ezra Ezrin a, Danio rerio

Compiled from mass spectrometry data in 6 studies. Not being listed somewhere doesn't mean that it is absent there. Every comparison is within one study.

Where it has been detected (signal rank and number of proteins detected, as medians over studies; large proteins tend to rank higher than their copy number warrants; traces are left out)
gut  no. 65 of 480 (1 study)
liver  no. 330 of 5200 (1 study)
larval trunk  no. 1000 of 5700 (1 study)
gastrointestinal tract  no. 650 of 1700 (1 study)
sperm  no. 1900 of 4700 (1 study)
endothelial cells  no. 1300 of 2000 (1 study)